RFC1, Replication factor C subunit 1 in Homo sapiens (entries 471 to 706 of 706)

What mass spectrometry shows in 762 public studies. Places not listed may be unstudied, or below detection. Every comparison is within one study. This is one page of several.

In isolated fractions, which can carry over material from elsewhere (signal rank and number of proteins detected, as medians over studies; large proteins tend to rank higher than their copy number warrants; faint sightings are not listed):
- BEL-1 cells, cell surface  rank 600 of 2300 (1 study)
- REH cells, cell surface  rank 600 of 2300 (1 study)
- ARH-77 cells, cell surface  rank 650 of 2500 (1 study)
- HEK293F cells, nucleus  rank 970 of 5100 (1 study)
- SUP-B15 cells, cell surface  rank 660 of 2300 (1 study)
- SEM cells, cell surface  rank 680 of 2400 (1 study)
- RS4;11 cells, cell surface  rank 750 of 2600 (1 study)
- SU-DHL-5 cells, chromatin  rank 860 of 3400 (1 study)
- HEK293 cells, nucleoplasm  rank 950 of 3400 (1 study)
- HEK293 cells, Sarkosyl-soluble fraction  rank 950 of 3300 (1 study)
- foreskin fibroblasts, nucleus  rank 1200 of 4500 (1 study)
- MDA-MB-231 cells, nucleus  rank 1300 of 4600 (1 study)
- HEK293T cells, microsomes  rank 1800 of 6400 (1 study)

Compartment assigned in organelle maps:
- chromatin  U2OS cells, THP-1 cells, CFBE41o- cells, A549 cells
- high-density nucleosol, including ribosome  HCC827 cells, MCF7 cells, NCI-H322 cells, U251 cells
- nucleus  NCI-H1975 cells, NCI-H2009 cells, HEK293 cells, iNeurons

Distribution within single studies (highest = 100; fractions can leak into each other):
- embryoid bodies 100, induced pluripotent stem cells 90, foreskin fibroblasts 44
- REH cells cell surface 100, BEL-1 cells cell surface 90, SEM cells cell surface 76, SUP-B15 cells cell surface 74, down to EBV B lymphoblastoid cells cell surface 30
- PL-21 cells 100, NB4 cells 91, PLB-985 cells 84, HL-60 cells 80, down to UT-7 cells 40
- KYSE-270 cells 100, SU.86.86 cells 67, COR-L24 cells 54, TT cells 29
- induced pluripotent stem cells 100, iPSC-derived endothelial cells 16, HUVEC 14
- Hep3B cells 100, PH5CH hepatocytes 72, HLE cells 57, HLF cells 57, down to SNU-387 cells 15
- Jurkat cells 100, NCI-H1975 cells 66, SK-MEL-2 cells 66, SK-MEL-147 cells 66, down to K562 cells 40
- MIA PaCa-2 cells 100, Panc 10.05 cells 95, HPAC cells 84, PANC-1 cells 68, down to AsPC-1 cells 16
- Hep3B cells 100, PH5CM-LTb1 cells 85, PH5CH-LTm cells 73, PH5CH cells 72, down to SNU-387 cells 15
- GIN8 cells 100, GIN28 cells 52, GIN31 cells 48, astrocytes 45
- fractions of neural stem cells: nucleus 100, cytosol 30, whole 30
- NOMO-1 cells 100, K562 cells 48, MOLM-16 cells 43
- fractions of MDA-MB-231 cells: large extracellular vesicles 100, motile vesicles 71, blebbisomes 67, small extracellular vesicles 34

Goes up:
- EBV infection (4 days) vs uninfected — primary B cells isolated from human peripheral blood and cultured — 1.5× (n=3)
- EBV infection (7 days) vs uninfected — primary B cells isolated from human peripheral blood and cultured — 1.5× (n=3)
- EBV infection (14 days) vs uninfected — primary B cells isolated from human peripheral blood and cultured — 1.4× (n=3)
- BT-549 triple-negative breast cancer cells vs non-tumorigenic MCF-10A cells — human BT-549 breast cancer cells vs human MCF-10A breast epithelial cells — 2.4× (n=9)
- 3D culture vs 2D culture — human C3A hepatocellular carcinoma cells — 1.7× (n=3)
- colorectal cancer tumor vs adjacent normal tissue — colon tissue from colorectal cancer patients — 1.7× (n=45)
- heat shock vs control — crude chromatin fraction of human HEK293 cells — 1.7× (n=3)
- heat shock followed by recovery vs control — crude chromatin fraction of human HEK293 cells — 1.5× (n=3)
- HCMV infection (48 h) vs mock, in wild-type cells — human HFF-1 foreskin fibroblasts — 1.7× (n=4)
- HCMV infection (72 h) vs mock, in wild-type cells — human HFF-1 foreskin fibroblasts — 1.9× (n=4)
- HCMV infection (72 h) vs mock, in ZAP knockout cells — human HFF-1 foreskin fibroblasts — 1.5× (n=4)
- iPSC 201B7 vs parental dermal fibroblasts — human induced pluripotent stem cells 201B7 vs human dermal fibroblasts HDF1388 in culture — 3× (n=3)
- day 9 of differentiation vs day 0 iPSCs — human Ff-I01 iPSCs differentiated into hepatocyte-like cells in 2D culture — 1.3× (n=3)
- day 11 of differentiation vs day 0 iPSCs — human Ff-I01 iPSCs differentiated into hepatocyte-like cells in 2D culture — 1.4× (n=3)
- chronic BRAF-inhibitor resistant vs parental, both DMSO-treated — human K029A melanoma cells — 1.4× (n=3)
- hypoxia (1% O2, 48 h) then 5-day normoxic recovery vs normoxia at day 25 — iPSC-derived kidney organoids at day 25 of differentiation — 1.6× (n=4)
- TGF-β1 (72 h) vs untreated — culture medium of human kidney PDGFRβ+ mesenchymal cells — 1.6× (n=3)
- hepatocellular carcinoma tumor vs adjacent non-tumor tissue — liver tissue from patients with hepatocellular carcinoma — 2.7× (n=124)
- large cell neuroendocrine carcinoma vs adenocarcinoma — early-stage non-small cell lung cancer tumours — 1.5× (n=10)
- long-term estrogen deprivation vs parental regular medium — human MCF7 breast cancer cells — 1.6× (n=3)
- MDA-MB-231 triple-negative breast cancer cells vs non-tumorigenic MCF-10A cells — human MDA-MB-231 breast cancer cells vs human MCF-10A breast epithelial cells — 1.5× (n=9)
- olaparib vs DMSO, both ARH3 knockout with 90 min H2O2 — chromatin fraction of human U2OS ARH3 knockout cells — 1.6× (n=4)
- DON vs untreated — human U937 promonocytic cells — 1.6× (n=3)
- DON plus prostratin vs untreated — human U937 promonocytic cells — 1.6× (n=3)

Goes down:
- 6 Gy irradiation (48 h) vs untreated, in PBRM1 knockout cells — human 1BR3-hTERT immortalized fibroblasts — 2.1× (n=2)
- PeS-9 (4 µM, 48 h) vs DMSO vehicle — human 22Rv1 prostate cancer cells — 1.5× (n=3)
- MDM2 knockout vs non-targeting control, both infected with SARS-CoV-2 — human A549 lung adenocarcinoma cells expressing ACE2 and H2B-mRFP, infected with SARS-CoV-2 — 1.5× (n=4)
- bleomycin (60 ug/mL, 72 h) vs DMSO control — human A549 lung adenocarcinoma cells — 1.7× (n=5)
- dexamethasone (1 µM, 48 h) vs untreated — human A549 lung adenocarcinoma cells — 1.6× (n=4)
- cisplatin vs dimethylformamide vehicle — human A549 lung carcinoma cells — 1.5× (n=5)
- EBV infection (2 days) vs uninfected — primary B cells isolated from human peripheral blood and cultured — 1.3× (n=3)
- day 70 vs day 0 of differentiation — human cerebral organoids derived from stem cells — 1.6× (n=4)
- day 120 vs day 0 of differentiation — human cerebral organoids derived from stem cells — 1.5× (n=4)
- cortical organoids (IDMA medium) vs undifferentiated iPSCs — 10-week cortical organoids differentiated from human induced pluripotent stem cells vs human induced pluripotent stem cells (UCLiOO017-A-1 line) — 22× (n=3)
- FBL knockdown vs scrambled control, 96 h — cultured human cells — 1.4× (n=3)
- 14 days of differentiation (PBS) vs undifferentiated — human neural stem cells differentiated in culture for 14 days vs human neural stem cells in culture — 1.8× (n=3)
- menadione vs untreated — human DU145 prostate cancer cells — 1.8× (n=4)
- embryoid body differentiation vs undifferentiated stem cells — embryoid bodies differentiated from human HS980 embryonic stem cells vs human HS980 embryonic stem cells — 1.4× (n=3)
- orthochromatic stage vs polychromatophilic stage — FACS-sorted erythroid cells from in vitro differentiation of human CD34+ hematopoietic stem and progenitor cells — 1.5× (n=4)
- neoplastic parenchyma vs histologically healthy acinar parenchyma — microdissected parenchymal regions of pancreas from pancreatic ductal adenocarcinoma patients — 3× (n=9)
- gefitinib-resistant HCC827/GR vs parental HCC827 — human HCC827 lung adenocarcinoma cells — 1.6× (n=3)
- doxycycline induction of GFP-TDP-43 wild type vs uninduced — human HEK-293 cells with a doxycycline-inducible GFP-TDP-43 wild type transgene — 1.5× (n=4)
- cysteine-free medium vs complete medium (24 h) — human HEK293T cells — 1.6× (n=4)
- MG132 vs DMSO in cysteine-free medium — human HEK293T cells — 1.6× (n=4)
- LYSET knockout vs wild type — lysosomes purified from human HEK293T cells — 1.5× (n=3)
- miR-940 overexpression vs control pre-miR transfection — human HT-1080 fibrosarcoma cells — 2.1× (n=4)
- PHD2 and GSTP1 double knockout vs control — human HT29 colorectal cancer cells — 1.5× (n=3)
- replicative senescent vs proliferative — NP-40-insoluble fraction of human IMR90 lung fibroblasts — 2× (n=4)
- replicative senescent vs proliferative, both ATP-supplemented — NP-40-insoluble fraction of human IMR90 lung fibroblasts — 1.9× (n=4)
- replicative senescent vs proliferative — total lysate of human IMR90 lung fibroblasts — 1.8× (n=4)
- Inflachromene (5 days) vs untreated — proliferative early-passage human IMR90 lung fibroblasts — 4.9× (n=3)
- serum starvation (0.01% FBS, 1 day) vs complete medium — proliferative early-passage human IMR90 lung fibroblasts — 2.8× (n=3)
- hydrogen peroxide (2 h, lysed 24 h later) vs untreated — proliferative early-passage human IMR90 lung fibroblasts — 1.6× (n=3)
- replicative senescence vs proliferative cells — human IMR90 lung fibroblasts — 1.6× (n=4)
- Ngn2-induced neurons (18 days) vs hiPSCs — human hiPSC-derived Ngn2-induced neurons vs human hiPSCs — 3.7× (n=2)
- day 1 vs day 0 of neuronal differentiation — H9 human embryonic stem cells differentiating into induced neurons by NGN2 induction — 1.5× (n=2)
- day 2 vs day 0 of neuronal differentiation — H9 human embryonic stem cells differentiating into induced neurons by NGN2 induction — 1.9× (n=2)
- day 4 vs day 0 of neuronal differentiation — H9 human embryonic stem cells differentiating into induced neurons by NGN2 induction — 2.4× (n=2)
- day 6 vs day 0 of neuronal differentiation — H9 human embryonic stem cells differentiating into induced neurons by NGN2 induction — 2.5× (n=2); this study has 3 more such comparisons
- day 7 of neuronal induction vs undifferentiated iPSCs — human iPSC-derived cells carrying doxycycline-inducible NGN2, cultured feeder-free — 4.4× (n=3)
- day 14 of neuronal induction vs undifferentiated iPSCs — human iPSC-derived cells carrying doxycycline-inducible NGN2, cultured feeder-free — 2.8× (n=3)
- day 60 vs day 5 of maturation, cTnC D65A mutant — human iPSC-derived cardiomyocytes — 2.6× (n=3)
- iPSC-derived endothelial cells (day 21) vs undifferentiated iPSCs — human iPSC-derived endothelial cells vs human induced pluripotent stem cells — 5.3× (n=3)
- day 17 of differentiation vs day 0 — human induced pluripotent stem cells differentiated into keratinocytes in culture — 2.2× (n=5)
- day 7 of neuronal differentiation vs undifferentiated iPSCs — human KOLF2.1J iPSCs differentiated into neurons in culture — 3.8× (n=5)
- day 10 of neuronal differentiation vs undifferentiated iPSCs — human KOLF2.1J iPSCs differentiated into neurons in culture — 5.9× (n=5)
- day 14 of neuronal differentiation vs undifferentiated iPSCs — human KOLF2.1J iPSCs differentiated into neurons in culture — 8.6× (n=5)
- day 21 of neuronal differentiation vs undifferentiated iPSCs — human KOLF2.1J iPSCs differentiated into neurons in culture — 7.1× (n=5)
- day 28 of neuronal differentiation vs undifferentiated iPSCs — human KOLF2.1J iPSCs differentiated into neurons in culture — 7.2× (n=5)
- day 5 vs day 0 of doxycycline-induced NGN3 differentiation — human NGN3-inducible iPSC-derived neurons (NGN3m line) differentiated in culture — 2.1× (n=3)
- day 5 vs day 3 of doxycycline-induced NGN3 differentiation — human NGN3-inducible iPSC-derived neurons (NGN3m line) differentiated in culture — 1.6× (n=3)
- day 17 of differentiation vs day 0 iPSCs — human Ff-I01 iPSCs differentiated into hepatocyte-like cells in 2D culture — 1.6× (n=2)
- day 21 of differentiation vs day 0 iPSCs — human Ff-I01 iPSCs differentiated into hepatocyte-like cells in 2D culture — 1.7× (n=3)
- basal-out suspension culture vs Matrigel culture, both in differentiation medium for 6 days — human jejunal enteroids derived from adult stem cells — 2× (n=4)
- apical-out suspension culture vs Matrigel culture, both in differentiation medium for 6 days — human jejunal enteroids derived from adult stem cells — 16× (n=4)
- RNF19B activation vs non-targeting control, both after CTL019 CAR-T cells — human JeKo-1 mantle cell lymphoma cells with CRISPR activation — 1.6× (n=3)
- PMA vs untreated, in SNORD127-inactivated cells — human K562 cells with SNORD127 gene inactivated — 1.5× (n=3)
- differentiation day 2 (48 h) vs proliferating myoblasts (day -1) — immortalized human KM155C25 skeletal muscle satellite cells — 1.3× (n=3)
- differentiation day 3 (72 h) vs proliferating myoblasts (day -1) — immortalized human KM155C25 skeletal muscle satellite cells — 1.6× (n=3)
- differentiation day 4 (96 h) vs proliferating myoblasts (day -1) — immortalized human KM155C25 skeletal muscle satellite cells — 1.6× (n=3)
- 10 nM R1881 vs ethanol vehicle — human LNCaP cells grown in charcoal-stripped serum medium — 2.3× (n=3)
- compound T (48 h) vs DMSO — human LNCaP cells — 1.6× (n=3)
- day 15 of differentiation vs day 0, wild type — human LUHMES cells differentiated towards neurons in culture — 3.5× (n=3)
- FGF2 (24 h) vs control — human MCF-7 breast cancer cells — 1.6× (n=3)
- STARD7 shRNA knockdown vs control shRNA — human MCF7 breast cancer cells — 1.6× (n=3)
- palbociclib (7 days) vs DMSO, in serum-containing medium — human MDA-MB-231 breast cancer cells — 2.2× (n=2)
- palbociclib (7 days) vs DMSO, serum-free medium for the last 24 h — human MDA-MB-231 breast cancer cells — 2.2× (n=3)
- doxycycline-induced CTTN knockdown vs uninduced — Mel-167 circulating melanoma tumor cell line with doxycycline-inducible CTTN shRNA — 1.7× (n=3)
- PMA vs untreated — human MO3.13 oligodendroglial cell line — 1.7× (n=3)
- day 10 vs day 1 of differentiation, without IGF1 — primary human myotubes differentiated in culture from skeletal muscle myoblasts in serum-free medium — quantified only in -IGF1 day 1 (n=4)
- day 10 vs day 1 of differentiation, with IGF1 — primary human myotubes differentiated in culture from skeletal muscle myoblasts in serum-free medium — 4.2× (n=4)
- doxycycline-induced CDS2 knockout vs DMSO vehicle — human OMM2.5 uveal melanoma cells expressing Cas9 with a doxycycline-inducible CDS2 sgRNA — 1.5× (n=3)
- day 59 duct-like organoids vs day 13 pancreatic progenitors — pancreatic cells differentiated in vitro from human embryonic stem cell line HUES8 — 2× (n=3)
- PC3 prostate cancer cells vs benign RWPE-1 cells, both in MEM — human PC3 prostate cancer cells vs human RWPE-1 benign prostate epithelial cells — 1.7× (n=3)
- β-boswellic acid (50 µM, 48 h) vs untreated — human PC-3 prostate cancer cells — 1.6× (n=3)
- ZNF217 knockout vs wild type — human RC-K8 lymphoma cell clones — 1.3× (n=4)
- day 3 vs day 0 of neuronal induction, 2D culture — human ReNcell neural stem cells differentiated into neurons — 1.6× (n=2)
- day 8 vs day 0 of neuronal induction, 2D culture — human ReNcell neural stem cells differentiated into neurons — 2.2× (n=2)
- day 18 vs day 0 of neuronal induction, 2D culture — human ReNcell neural stem cells differentiated into neurons — 2.1× (n=2)
- day 3 vs day 0 of neuronal induction, 3D culture — human ReNcell neural stem cells differentiated into neurons — 1.4× (n=2); this study has 2 more such comparisons
- palbociclib 6 days vs 2 days — human RPE1 cells arrested in G1 with palbociclib — 2.2× (n=3)
- differentiated vs undifferentiated, wild type — human SH-SY5Y neuroblastoma cells — 1.6× (n=3)
- FT671 vs DMSO, undifferentiated — human SH-SY5Y neuroblastoma cells — 1.9× (n=3)
- differentiation for 10 days vs undifferentiated, wild type — human SH-SY5Y neuroblastoma cells — 2.6× (n=3)
- 10-fold excess cysteine vs complete medium (24 h) — human SKBR3 cells — 1.6× (n=3)
- MZ1-resistant vs parental — human SUM159 breast cancer cells — 1.5× (n=4)
- PMA (24 h) vs untreated, in CAPN2 knockout cells — human CAPN2-knockout THP-1 cells — 2.2× (n=4)
- PMA-differentiated M0 macrophages vs undifferentiated THP-1 monocytes — PMA-differentiated human THP-1 macrophages vs human THP-1 cells — 2.1× (n=3)
- Nutlin-3a (24 h) vs DMSO, in RFX7 knock-out cells — human U2OS osteosarcoma cells — 1.6× (n=10)
- 100 mM ethanol for 48 h vs untreated — human VL-17A cells (HepG2 derivative overexpressing alcohol dehydrogenase and CYP2E1) — 1.5× (n=5)
- TA shRNA knockdown vs no knockdown, both with doxycycline for 9 days — human WaGa Merkel cell carcinoma cells — 1.7× (n=3)
- TA shRNA knockdown vs wild type (10 days) — human WaGa Merkel cell carcinoma cells — 2.3× (n=3)
- etoposide-resistant WERI-ETOR vs parental WERI-RB1 — human WERI-RB1 retinoblastoma cells — 2.4× (n=5)
- aging vs control — human WI-38 fibroblast cells — 4×

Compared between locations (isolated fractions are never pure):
- blood outgrowth endothelial cells vs umbilical vein endothelial cells, both untreated — Homo sapiens — 2.5× lower (n=3)
- cancer-associated fibroblasts vs cancer cell lines — Homo sapiens — 1.7× lower (n=3)
- nucleus vs cytosol, resting cells — Homo sapiens CD4+ T cells — 3.2× higher (n=3)
- nucleus vs cytoplasm in mock-infected cells — Homo sapiens cultured cells — 18× higher (n=4)
- fibroblasts vs iPSCs — Homo sapiens — 2× lower (n=3)
- foreskin fibroblasts vs H9 embryonic stem cells — Homo sapiens — 1.4× lower (n=3)
- foreskin fibroblasts vs HS980 embryonic stem cells — Homo sapiens — 1.7× lower (n=3)
- nuclear vs cytoplasmic fraction, mock-infected — Homo sapiens foreskin fibroblasts — 6.1× higher (n=3)
- immortalized HCMEC/D3 cells vs primary HBMVEC — Homo sapiens — 1.6× higher (n=3)
- nuclear fraction vs cytoplasmic fraction — Homo sapiens HEK293F cells — 4.8× higher (n=4)
- microsomes vs cell lysate — human HEK293T cells expressing cleavable epitope-tagged SEC61b — 1.5× lower (n=3)
- HUVECs vs iPSCs — Homo sapiens — 5.4× lower (n=3)
- 100,000 g pellet vs 10,000 g pellet — extracellular vesicles from conditioned medium of human Jurkat cells — 2.4× lower (n=3)
- MoVes vs small EVs — extracellular vesicles from human MDA-MB-231 breast cancer cells — 2.2× higher (n=3)
- nucleus vs whole cell input — human neural stem cells — 3.3× higher (n=4)
- nucleus vs cytosol — human neural stem cells — 3.4× higher (n=4)
- hSYN1::dTomato+ neurons vs SOX2::EGFP+ progenitors at day 40 — Homo sapiens — 2.2× lower (n=3)
- hSYN1::dTomato+ neurons vs SOX2::EGFP+ progenitors at day 60 — Homo sapiens — 1.9× lower (n=3)
- hSYN1::dTomato+ neurons vs SOX2::EGFP+ progenitors at day 90 — Homo sapiens — 1.8× lower (n=3)
- hSYN1::dTomato+ neurons vs SOX2::EGFP+ progenitors at day 120 — Homo sapiens — 1.8× lower (n=3)
- RS4;11 B-ALL cells vs EBV B lymphoblastoid cells — Homo sapiens cell surface — 2× higher (n=3)
- SCC-25 cells vs HSC-6 cells — Homo sapiens — 3.1× lower (n=3)

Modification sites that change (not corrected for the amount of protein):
- K318 acetylation (P35251): MS-275 (3 µM, 24 h) vs untreated — human HAP1 cells — 1.4× higher (n=3)
- K318 acetylation (P35251): KANSL2 knockout vs wild type — human JJN3 multiple myeloma cells — 1.7× lower (n=4)
- S108 phosphorylation (P35251): DYRK1A(WT)-SFB overexpression vs parental — human RPE-1 retinal pigment epithelial cells — 1.6× lower (n=4)
- S1104 phosphorylation (P35251): hypoxia and glucose deprivation vs normoxia and glucose-replete — human 5637 bladder cancer cells — 2.5× lower (n=3)
- S156 phosphorylation (P35251): hypoxia and glucose deprivation vs normoxia and glucose-replete — human 5637 bladder cancer cells — 1.9× lower (n=3)
- S156 phosphorylation (P35251): MRTX1257 (24 h) vs DMSO — human MIA PaCa-2 pancreatic cancer cells — 2.3× lower (n=4)
- S156 phosphorylation (P35251): copanlisib plus subasumstat (24 h) vs vehicle control (24 h) — human pancreatic ductal adenocarcinoma cells — 1.5× lower (n=3)
- S156 phosphorylation (P35251): DYRK1B-SFB overexpression (doxycycline, 36 h) vs DYRK1B control line — human RPE1 epithelial cells — 2.2× lower (n=2)
- S156 phosphorylation (P35251): SCF (8 min) vs untreated — human skin-derived mast cells cultured from skin — 2.2× higher (n=3)
- S156 phosphorylation (P35251): SCF (30 min) vs untreated — human skin-derived mast cells cultured from skin — 2.6× higher (n=3)
- S156 phosphorylation (P35251): SCF (8 min) vs untreated — human skin-derived mast cells cultured from foreskin tissue — 2.2× higher (n=3)
- S156 phosphorylation (P35251): SCF (30 min) vs untreated — human skin-derived mast cells cultured from foreskin tissue — 2.6× higher (n=3)
- S156 phosphorylation (P35251): 8 days vs 0 min of differentiation — human pluripotent stem cells differentiating into cerebral organoids — 1.4× lower (n=4)
- S156 phosphorylation (P35251): LB-100 (4 µM, 12 h) vs untreated — human SW-480 colorectal adenocarcinoma cells — 1.6× lower (n=4)
- S156 phosphorylation (P35251): MRTX1257 (24 h) vs DMSO — human SW837 colorectal cancer cells — 1.7× lower (n=4)
- S173 phosphorylation (P35251): 10% serum (10 min) vs untreated — human MIA PaCa-2 cells — 16× lower (n=4)
- S190 phosphorylation (P35251): 30 min anti-IgM stimulation vs unstimulated, both with DMSO solvent — human BL-2 Burkitt lymphoma cells — 1.4× lower (n=2)
- S190 phosphorylation (P35251): activation for 6 h vs unstimulated — human Jurkat T cells — 2.9× higher (n=3)
- S190 phosphorylation (P35251): activation for 18 h vs unstimulated — human Jurkat T cells — 1.9× higher (n=3)
- S190 phosphorylation (P35251): vvDD-IL2 vaccinia virus infection vs mock — human PANC-1 pancreatic carcinoma cells — 1.5× higher (n=4)
- S190 phosphorylation (P35251): copanlisib plus subasumstat (24 h) vs vehicle control (24 h) — human pancreatic ductal adenocarcinoma cells — 1.6× lower (n=3)
- S190 phosphorylation (P35251): USP7 inhibitor (2 h) vs untreated — human retinal pigment epithelial cells — 1.6× higher (n=3)
- S190 phosphorylation (P35251): USP7 inhibitor (4 h) vs untreated — human retinal pigment epithelial cells — 1.9× higher (n=2)
- S190 phosphorylation (P35251): ionizing irradiation vs untreated, urea lysis — human U2OS osteosarcoma cells — 12× higher (n=3)
- S190 phosphorylation (P35251): ionizing irradiation vs untreated, RNA-Bee lysis — human U2OS osteosarcoma cells — 12× higher (n=3)
- S190 phosphorylation (P35251): TNF (3 h) vs DMSO vehicle — human U937 cells (control clones) — 2.6× higher (n=7)
- S190 phosphorylation (P35251): TNF plus Smac mimetic plus IDN-6556 vs TNF plus Smac mimetic (3 h) — human U937 cells (control clones) — 2.6× lower (n=7)
- S29 phosphorylation (P35251): USP7 inhibitor (4 h) vs untreated — human retinal pigment epithelial cells — 1.5× higher (n=2)
- S311 phosphorylation (P35251): USP7 inhibitor (2 h) vs untreated — human retinal pigment epithelial cells — 1.4× lower (n=3)
- S311 phosphorylation (P35251): USP7 inhibitor (4 h) vs untreated — human retinal pigment epithelial cells — 1.4× lower (n=2)
- S311 phosphorylation (P35251): okadaic acid vs untreated — human retinal pigment epithelial cells — 1.9× lower (n=3)
- S312 phosphorylation (P35251): HBSS starvation (1 h) vs fed DMEM — human A549 cells — 1.6× lower (n=6)
- S312 phosphorylation (P35251): copanlisib (24 h) vs vehicle control (24 h) — human pancreatic ductal adenocarcinoma cells — 2.8× lower (n=3)
- S312 phosphorylation (P35251): USP7 inhibitor (2 h) vs untreated — human retinal pigment epithelial cells — 1.4× lower (n=3)
- S312 phosphorylation (P35251): USP7 inhibitor (4 h) vs untreated — human retinal pigment epithelial cells — 1.4× lower (n=2)
- S312 phosphorylation (P35251): okadaic acid vs untreated — human retinal pigment epithelial cells — 1.9× lower (n=3)
- S312 phosphorylation (P35251): DYRK1B-SFB overexpression (doxycycline, 36 h) vs DYRK1B control line — human RPE1 epithelial cells — 4.6× lower (n=2)
- S312 phosphorylation (P35251): DYRK1A(WT)-SFB overexpression vs parental — human RPE-1 retinal pigment epithelial cells — 2.6× lower (n=4)
- S312 phosphorylation (P35251): kinase-dead DYRK1A(K188R)-SFB vs wild-type DYRK1A-SFB overexpression — human RPE-1 retinal pigment epithelial cells — 2.9× higher (n=4)
- S312 phosphorylation (P35251): 4 days vs 0 min of differentiation — human pluripotent stem cells differentiating into cerebral organoids — 1.6× lower (n=4)
- S312 phosphorylation (P35251): 8 days vs 0 min of differentiation — human pluripotent stem cells differentiating into cerebral organoids — 2× lower (n=4)
- S366 phosphorylation (P35251): CT45 siRNA vs control siRNA, carboplatin — human 59M ovarian cancer cells — 1.6× higher (n=4)
- S366 phosphorylation (P35251): okadaic acid vs untreated — human retinal pigment epithelial cells — 1.7× lower (n=3)
- S366 phosphorylation (P35251): DYRK1B-SFB overexpression (doxycycline, 36 h) vs DYRK1B control line — human RPE1 epithelial cells — 2.9× lower (n=2)
- S368 phosphorylation (P35251): okadaic acid vs untreated — human retinal pigment epithelial cells — 1.4× lower (n=3)
- S368 phosphorylation (P35251): DYRK1B-SFB overexpression (doxycycline, 36 h) vs DYRK1B control line — human RPE1 epithelial cells — 2.7× lower (n=2)
- S368 phosphorylation (P35251): LB-100 (4 µM, 12 h) vs untreated — human SW-480 colorectal adenocarcinoma cells — 1.6× lower (n=4)
- S396 phosphorylation (P35251): USP7 inhibitor (2 h) vs untreated — human retinal pigment epithelial cells — 1.7× higher (n=3)
- S396 phosphorylation (P35251): USP7 inhibitor (4 h) vs untreated — human retinal pigment epithelial cells — 2.5× higher (n=2)
- S396 phosphorylation (P35251): okadaic acid vs untreated — human retinal pigment epithelial cells — 1.8× higher (n=3)
- S518 phosphorylation (P35251): MRTX1257 (24 h) vs DMSO — human SW837 colorectal cancer cells — 1.4× lower (n=4)
- S552 phosphorylation (P35251): vvDD-IL2 vaccinia virus infection vs mock — human PANC-1 pancreatic carcinoma cells — 1.5× lower (n=4)
- S552 phosphorylation (P35251): USP7 inhibitor (2 h) vs untreated — human retinal pigment epithelial cells — 1.4× higher (n=3)
- S552 phosphorylation (P35251): USP7 inhibitor (4 h) vs untreated — human retinal pigment epithelial cells — 2.6× higher (n=2)
- S552 phosphorylation (P35251): DYRK1A(WT)-SFB overexpression vs parental — human RPE-1 retinal pigment epithelial cells — 2.8× lower (n=4)
- S552 phosphorylation (P35251): kinase-dead DYRK1A(K188R)-SFB vs wild-type DYRK1A-SFB overexpression — human RPE-1 retinal pigment epithelial cells — 3.3× higher (n=4)
- S576 phosphorylation (P35251): vvDD-IL2 vaccinia virus infection vs mock — human PANC-1 pancreatic carcinoma cells — 8.8× higher (n=4)
- S69 phosphorylation (P35251): CT45 siRNA vs control siRNA, untreated — human 59M ovarian cancer cells — 1.7× higher (n=4)
- S69 phosphorylation (P35251): DYRK1A(WT)-SFB overexpression vs parental — human RPE-1 retinal pigment epithelial cells — 1.3× lower (n=4)
- S69 and/or S71 phosphorylation (P35251): SP600125 (10 µM, 48 h) vs DMSO — human U2OS cells — 3.6× lower (n=3)
- S71 phosphorylation (P35251): CT45 siRNA vs control siRNA, untreated — human 59M ovarian cancer cells — 1.7× higher (n=4)
- S71 phosphorylation (P35251): okadaic acid vs untreated — human retinal pigment epithelial cells — 1.3× lower (n=3)
- S71 phosphorylation (P35251): DYRK1B-SFB overexpression (doxycycline, 36 h) vs DYRK1B control line — human RPE1 epithelial cells — 1.6× lower (n=2)
- T110 phosphorylation (P35251): DYRK1A(WT)-SFB overexpression vs parental — human RPE-1 retinal pigment epithelial cells — 1.8× lower (n=4)
- T110 phosphorylation (P35251): kinase-dead DYRK1A(K188R)-SFB vs wild-type DYRK1A-SFB overexpression — human RPE-1 retinal pigment epithelial cells — 1.6× higher (n=4)
- T161 phosphorylation (P35251): activation for 6 h vs unstimulated — human Jurkat T cells — 3.2× higher (n=3)
- T161 phosphorylation (P35251): thapsigargin (1 h) vs DMSO control — human U2OS cells — 2× lower (n=4)
- T245 phosphorylation (P35251): 10% serum (10 min) vs untreated — human DLD-1 cells — 12× lower (n=4)
- T506 phosphorylation (P35251): MRTX1257 (24 h) vs DMSO — human NCI-H358 lung cancer cells — 2.9× lower (n=4)
- T506 phosphorylation (P35251): MRTX1257 (24 h) vs DMSO — human MIA PaCa-2 pancreatic cancer cells — 4.5× lower (n=4)
- T506 phosphorylation (P35251): MRTX1257 (24 h) vs DMSO — human SW837 colorectal cancer cells — 1.5× lower (n=4)